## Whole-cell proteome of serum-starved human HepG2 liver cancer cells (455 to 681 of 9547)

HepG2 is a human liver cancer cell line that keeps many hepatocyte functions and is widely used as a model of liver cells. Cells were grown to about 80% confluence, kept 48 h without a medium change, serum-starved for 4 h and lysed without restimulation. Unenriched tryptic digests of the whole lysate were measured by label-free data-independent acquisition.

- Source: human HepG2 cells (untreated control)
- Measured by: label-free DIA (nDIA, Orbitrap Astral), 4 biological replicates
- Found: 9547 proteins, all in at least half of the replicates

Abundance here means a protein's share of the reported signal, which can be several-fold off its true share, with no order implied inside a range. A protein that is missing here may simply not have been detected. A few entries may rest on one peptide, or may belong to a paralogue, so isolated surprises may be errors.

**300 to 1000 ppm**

| Gene name | Protein id | Protein name |
| --- | --- | --- |
| ABCF1 | Q8NE71 | ATP-binding cassette sub-family F member 1 |
| ACADM | P11310 | Medium-chain specific acyl-CoA dehydrogenase, mitochondrial |
| AIFM1 | O95831 | Apoptosis-inducing factor 1, mitochondrial |
| AKR1B1 | P15121 | Aldo-keto reductase family 1 member B1 |
| ALDH1A1 | P00352 | Aldehyde dehydrogenase 1A1 |
| ALDH4A1 | P30038 | Delta-1-pyrroline-5-carboxylate dehydrogenase, mitochondrial |
| ANP32B | Q92688 | Acidic leucine-rich nuclear phosphoprotein 32 family member B |
| ANXA2 | P07355 | Annexin A2 |
| ATP1B3 | P54709 | Sodium/potassium-transporting ATPase subunit beta-3 |
| ATP2A2 | P16615 | Sarcoplasmic/endoplasmic reticulum calcium ATPase 2 |
| BZW1 | Q7L1Q6 | eIF5-mimic protein 2 |
| CAND1 | Q86VP6 | Cullin-associated NEDD8-dissociated protein 1 |
| CAPZA2 | P47755 | F-actin-capping protein subunit alpha-2 |
| CAPZB | P47756 | F-actin-capping protein subunit beta |
| CBX3 | Q13185 | Chromobox protein homolog 3 |
| CCT5 | P48643 | T-complex protein 1 subunit epsilon |
| CDC37 | Q16543 | Hsp90 co-chaperone Cdc37 |
| CKB | P12277 | Creatine kinase B-type |
| CNP | P09543 | 2',3'-cyclic-nucleotide 3'-phosphodiesterase |
| COPB2 | P35606 | Coatomer subunit beta' |
| CORO1C | Q9ULV4 | Coronin-1C |
| CPNE5 | Q9HCH3 | Copine-5 |
| CSNK2A1 | P68400 | Casein kinase II subunit alpha |
| CSTB | P04080 | Cystatin-B |
| DDB1 | Q16531 | DNA damage-binding protein 1 |
| DDT | P30046 | D-dopachrome decarboxylase |
| DDX17 | Q92841 | Probable ATP-dependent RNA helicase DDX17 |
| DDX39B | Q13838 | Spliceosome RNA helicase DDX39B |
| DLST | P36957 | Dihydrolipoyllysine-residue succinyltransferase component of 2-oxoglutarate dehydrogenase complex, mitochondrial |
| DSTN | P60981 | Destrin |
| DYNC1H1 | Q14204 | Cytoplasmic dynein 1 heavy chain 1 |
| ECH1 | Q13011 | Delta(3,5)-Delta(2,4)-dienoyl-CoA isomerase, mitochondrial |
| EDF1 | O60869 | Endothelial differentiation-related factor 1 |
| EIF1B | O60739 | Eukaryotic translation initiation factor 1b |
| EIF3A | Q14152 | Eukaryotic translation initiation factor 3 subunit A |
| EIF3B | P55884 | Eukaryotic translation initiation factor 3 subunit B |
| EIF3G | O75821 | Eukaryotic translation initiation factor 3 subunit G |
| EIF4A3 | P38919 | Eukaryotic initiation factor 4A-III |
| EIF4B | P23588 | Eukaryotic translation initiation factor 4B |
| EIF4G1 | Q04637 | Eukaryotic translation initiation factor 4 gamma 1 |
| EIF4H | Q15056 | Eukaryotic translation initiation factor 4H |
| EIF6 | P56537 | Eukaryotic translation initiation factor 6 |
| ERO1A | Q96HE7 | ERO1-like protein alpha |
| ETF1 | P62495 | Eukaryotic peptide chain release factor subunit 1 |
| EWSR1 | Q01844 | RNA-binding protein EWS |
| FDXR | P22570 | NADPH:adrenodoxin oxidoreductase, mitochondrial |
| FKBP1A | P62942 | Peptidyl-prolyl cis-trans isomerase FKBP1A |
| FN1 | P02751 | Fibronectin |
| FUBP1 | Q96AE4 | Far upstream element-binding protein 1 |
| FUS | P35637 | RNA-binding protein FUS |
| GARS1 | P41250 | Glycine--tRNA ligase |
| GART | P22102 | Trifunctional purine biosynthetic protein adenosine-3 |
| GLOD4 | Q9HC38 | Glyoxalase domain-containing protein 4 |
| GMPR | P36959 | GMP reductase 1 |
| GMPS | P49915 | GMP synthase [glutamine-hydrolyzing] |
| GNB2 | P62879 | Guanine nucleotide-binding protein G(I)/G(S)/G(T) subunit beta-2 |
| GSR | P00390 | Glutathione reductase, mitochondrial |
| HDLBP | Q00341 | Vigilin |
| HLA-A | P04439 | HLA class I histocompatibility antigen, A alpha chain |
| HNRNPF | P52597 | Heterogeneous nuclear ribonucleoprotein F |
| HSD17B10 | Q99714 | 3-hydroxyacyl-CoA dehydrogenase type-2 |
| HSPH1 | Q92598 | Heat shock protein 105 kDa |
| IARS1 | P41252 | Isoleucine--tRNA ligase, cytoplasmic |
| IPO5 | O00410 | Importin-5 |
| KHDRBS1 | Q07666 | KH domain-containing, RNA-binding, signal transduction-associated protein 1 |
| LGALS1 | P09382 | Galectin-1 |
| LMAN1 | P49257 | Protein ERGIC-53 |
| LMNB2 | Q03252 | Lamin-B2 |
| LYPLA1 | O75608 | Acyl-protein thioesterase 1 |
| MAGOHB | Q96A72 | Protein mago nashi homolog 2 |
| MAP4 | P27816 | Microtubule-associated protein 4 |
| MAPRE1 | Q15691 | Microtubule-associated protein RP/EB family member 1 |
| MARCKS | P29966 | Myristoylated alanine-rich C-kinase substrate |
| MAT2A | P31153 | S-adenosylmethionine synthase isoform type-2 |
| ME3 | Q16798 | NADP-dependent malic enzyme, mitochondrial |
| MRPL12 | P52815 | Large ribosomal subunit protein bL12m |
| MRPS27 | Q92552 | Small ribosomal subunit protein mS27 |
| MYL9 | P24844 | Myosin regulatory light polypeptide 9 |
| NANS | Q9NR45 | N-acetylneuraminate-9-phosphate synthase |
| NAP1L4 | Q99733 | Nucleosome assembly protein 1-like 4 |
| NARS1 | O43776 | Asparagine--tRNA ligase, cytoplasmic |
| NASP | P49321 | Nuclear autoantigenic sperm protein |
| NDUFA5 | Q16718 | NADH dehydrogenase [ubiquinone] 1 alpha subcomplex subunit 5 |
| NHERF1 | O14745 | Na(+)/H(+) exchange regulatory cofactor NHE-RF1 |
| NUDC | Q9Y266 | Nuclear migration protein nudC |
| NUDT21 | O43809 | Cleavage and polyadenylation specificity factor subunit 5 |
| NUTF2 | P61970 | Nuclear transport factor 2 |
| P4HA1 | P13674 | Prolyl 4-hydroxylase subunit alpha-1 |
| PABPC4 | Q13310 | Polyadenylate-binding protein 4 |
| PAFAH1B2 | P68402 | Platelet-activating factor acetylhydrolase IB subunit alpha2 |
| PAPSS2 | O95340 | Bifunctional 3'-phosphoadenosine 5'-phosphosulfate synthase 2 |
| PDHA1 | P08559 | Pyruvate dehydrogenase E1 component subunit alpha, somatic form, mitochondrial |
| PDLIM1 | O00151 | PDZ and LIM domain protein 1 |
| PEPD | P12955 | Xaa-Pro dipeptidase |
| PGRMC1 | O00264 | Membrane-associated progesterone receptor component 1 |
| PLIN3 | O60664 | Perilipin-3 |
| PPP2R1A | P30153 | Serine/threonine-protein phosphatase 2A 65 kDa regulatory subunit A alpha isoform |
| PRMT1 | Q99873 | Protein arginine N-methyltransferase 1 |
| PRMT5 | O14744 | Protein arginine N-methyltransferase 5 |
| PSMA7 | O14818 | Proteasome subunit alpha type-7 |
| PSMB2 | P49721 | Proteasome subunit beta type-2 |
| PSMB3 | P49720 | Proteasome subunit beta type-3 |
| PSMC6 | P62333 | 26S proteasome regulatory subunit 10B |
| PSMD1 | Q99460 | 26S proteasome non-ATPase regulatory subunit 1 |
| PSMD11 | O00231 | 26S proteasome non-ATPase regulatory subunit 11 |
| PSMD2 | Q13200 | 26S proteasome non-ATPase regulatory subunit 2 |
| PTMA | P06454 | Prothymosin alpha |
| QDPR | P09417 | Dihydropteridine reductase |
| RAB10 | P61026 | Ras-related protein Rab-10 |
| RAB2A | P61019 | Ras-related protein Rab-2A |
| RAB5A | P20339 | Ras-related protein Rab-5A |
| RARS1 | P54136 | Arginine--tRNA ligase, cytoplasmic |
| RHOA | P61586 | Transforming protein RhoA |
| RNH1 | P13489 | Ribonuclease inhibitor |
| RPL10 | P27635 | Large ribosomal subunit protein uL16 |
| RPL18A | Q02543 | Large ribosomal subunit protein eL20 |
| RPL30 | P62888 | Large ribosomal subunit protein eL30 |
| RPL39/RPL39P5 | P62891 | Large ribosomal subunit protein eL39 |
| RPS21 | P63220 | Small ribosomal subunit protein eS21 |
| RPS27L | Q71UM5 | Ribosomal protein eS27-like |
| RUVBL2 | Q9Y230 | RuvB-like 2 |
| S100A6 | P06703 | Protein S100-A6 |
| SEC22B | O75396 | Vesicle-trafficking protein SEC22b |
| SEC31A | O94979 | Protein transport protein Sec31A |
| SEC61B | P60468 | Protein transport protein Sec61 subunit beta |
| SEPTIN9 | Q9UHD8 | Septin-9 |
| SERBP1 | Q8NC51 | SERPINE1 mRNA-binding protein 1 |
| SF3B1 | O75533 | Splicing factor 3B subunit 1 |
| SF3B3 | Q15393 | Splicing factor 3B subunit 3 |
| SLC1A5 | Q15758 | Neutral amino acid transporter B(0) |
| SLC25A13 | Q9UJS0 | Electrogenic aspartate/glutamate antiporter SLC25A13, mitochondrial |
| SLC2A1 | P11166 | Solute carrier family 2, facilitated glucose transporter member 1 |
| SNRPA | P09012 | U1 small nuclear ribonucleoprotein A |
| SNRPA1 | P09661 | U2 small nuclear ribonucleoprotein A' |
| SNRPE | P62304 | Small nuclear ribonucleoprotein E |
| SNRPN | P63162 | Small nuclear ribonucleoprotein-associated protein N |
| SPTBN1 | Q01082 | Spectrin beta chain, non-erythrocytic 1 |
| SRP14 | P37108 | Signal recognition particle 14 kDa protein |
| SRPRB | Q9Y5M8 | Signal recognition particle receptor subunit beta |
| SRSF4 | Q08170 | Serine/arginine-rich splicing factor 4 |
| SSR1 | P43307 | Translocon-associated protein subunit alpha |
| SSR4 | P51571 | Translocon-associated protein subunit delta |
| SSRP1 | Q08945 | FACT complex subunit SSRP1 |
| SUMO2 | P61956 | Small ubiquitin-related modifier 2 |
| TBCA | O75347 | Tubulin-specific chaperone A |
| TFRC | P02786 | Transferrin receptor protein 1 |
| TNPO1 | Q92973 | Transportin-1 |
| TOMM40 | O96008 | Mitochondrial import receptor subunit TOM40 homolog |
| TSN | Q15631 | Translin |
| UBE2I | P63279 | SUMO-conjugating enzyme UBC9 |
| UBE2K | P61086 | Ubiquitin-conjugating enzyme E2 K |
| UBE2L3 | P68036 | Ubiquitin-conjugating enzyme E2 L3 |
| UGP2 | Q16851 | UTP--glucose-1-phosphate uridylyltransferase |
| UQCRC2 | P22695 | Cytochrome b-c1 complex subunit 2, mitochondrial |
| USP14 | P54578 | Ubiquitin carboxyl-terminal hydrolase 14 |
| VAPA | Q9P0L0 | Vesicle-associated membrane protein-associated protein A |
| VARS1 | P26640 | Valine--tRNA ligase |
| YARS1 | P54577 | Tyrosine--tRNA ligase, cytoplasmic |
| YWHAG | P61981 | 14-3-3 protein gamma |

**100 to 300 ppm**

| Gene name | Protein id | Description |
| --- | --- | --- |
| ACO2 | Q99798 | Aconitate hydratase, mitochondrial |
| ACTR2 | P61160 | Actin-related protein 2 |
| AK2 | P54819 | Adenylate kinase 2, mitochondrial |
| ARCN1 | P48444 | Coatomer subunit delta |
| ATP1B1 | P05026 | Sodium/potassium-transporting ATPase subunit beta-1 |
| ATP5PF | P18859 | ATP synthase peripheral stalk subunit F6, mitochondrial |
| CAPN1 | P07384 | Calpain-1 catalytic subunit |
| CCT6B | Q92526 | T-complex protein 1 subunit zeta-2 |
| COPE | O14579 | Coatomer subunit epsilon |
| CRMP1 | Q14194 | Dihydropyrimidinase-related protein 1 |
| DECR1 | Q16698 | 2,4-dienoyl-CoA reductase [(3E)-enoyl-CoA-producing], mitochondrial |
| DHCR24 | Q15392 | Delta(24)-sterol reductase |
| DLD | P09622 | Dihydrolipoyl dehydrogenase, mitochondrial |
| DTYMK | P23919 | Thymidylate kinase |
| EIF2S1 | P05198 | Eukaryotic translation initiation factor 2 subunit 1 |
| EIF3J | O75822 | Eukaryotic translation initiation factor 3 subunit J |
| FKBP4 | Q02790 | Peptidyl-prolyl cis-trans isomerase FKBP4 |
| GGH | Q92820 | Gamma-glutamyl hydrolase |
| H1-10 | Q92522 | Histone H1.10 |
| HDAC1 | Q13547 | Histone deacetylase 1 |
| HDGF | P51858 | Hepatoma-derived growth factor |
| HINT1 | P49773 | Adenosine 5'-monophosphoramidase HINT1 |
| HNRNPH3 | P31942 | Heterogeneous nuclear ribonucleoprotein H3 |
| IPO7 | O95373 | Importin-7 |
| KIF5C | O60282 | Kinesin heavy chain isoform 5C |
| MAPK1 | P28482 | Mitogen-activated protein kinase 1 |
| MLEC | Q14165 | Malectin |
| MYDGF | Q969H8 | Myeloid-derived growth factor |
| MYH9 | P35579 | Myosin-9 |
| NAP1L1 | P55209 | Nucleosome assembly protein 1-like 1 |
| NDUFA4 | O00483 | Cytochrome c oxidase subunit NDUFA4 |
| NDUFS3 | O75489 | NADH dehydrogenase [ubiquinone] iron-sulfur protein 3, mitochondrial |
| NIPSNAP1 | Q9BPW8 | Protein NipSnap homolog 1 |
| NOP58 | Q9Y2X3 | Nucleolar protein 58 |
| NSDHL | Q15738 | Sterol-4-alpha-carboxylate 3-dehydrogenase, decarboxylating |
| OTUB1 | Q96FW1 | Ubiquitin thioesterase OTUB1 |
| PARP1 | P09874 | Poly [ADP-ribose] polymerase 1 |
| PLS3 | P13797 | Plastin-3 |
| PRMT8 | Q9NR22 | Protein arginine N-methyltransferase 8 |
| PRPF19 | Q9UMS4 | Pre-mRNA-processing factor 19 |
| PSMD3 | O43242 | 26S proteasome non-ATPase regulatory subunit 3 |
| PSMD4 | P55036 | 26S proteasome non-ATPase regulatory subunit 4 |
| PSME2 | Q9UL46 | Proteasome activator complex subunit 2 |
| QARS1 | P47897 | Glutamine--tRNA ligase |
| RAP1B | P61224 | Ras-related protein Rap-1b |
| RBM8A | Q9Y5S9 | RNA-binding protein 8A |
| RPS15 | P62841 | Small ribosomal subunit protein uS19 |
| RTCB | Q9Y3I0 | RNA-splicing ligase RtcB homolog |
| SAR1A | Q9NR31 | Small COPII coat GTPase SAR1A |
| SCP2 | P22307 | Sterol carrier protein 2 |
| SF3B2 | Q13435 | Splicing factor 3B subunit 2 |
| SLC38A2 | Q96QD8 | Sodium-coupled neutral amino acid symporter 2 |
| SNRNP70 | P08621 | U1 small nuclear ribonucleoprotein 70 kDa |
| SNU13 | P55769 | NHP2-like protein 1 |
| SRSF2 | Q01130 | Serine/arginine-rich splicing factor 2 |
| STAG3 | Q9UJ98 | Cohesin subunit SA-3 |
| SUPT16H | Q9Y5B9 | FACT complex subunit SPT16 |
| SURF4 | O15260 | Surfeit locus protein 4 |
| TARDBP | Q13148 | TAR DNA-binding protein 43 |
| TIA1 | P31483 | Cytotoxic granule associated RNA binding protein TIA1 |
| TMX1 | Q9H3N1 | Thioredoxin-related transmembrane protein 1 |
| TOP1MT | Q969P6 | DNA topoisomerase I, mitochondrial |
| TPT1 | P13693 | Translationally-controlled tumor protein |
| TRIM28 | Q13263 | Transcription intermediary factor 1-beta |
| TUBB3 | Q13509 | Tubulin beta-3 chain |
| UBE2N | P61088 | Ubiquitin-conjugating enzyme E2 N |
| UBE2NL | Q5JXB2 | Putative ubiquitin-conjugating enzyme E2 N-like |
| USP5 | P45974 | Ubiquitin carboxyl-terminal hydrolase 5 |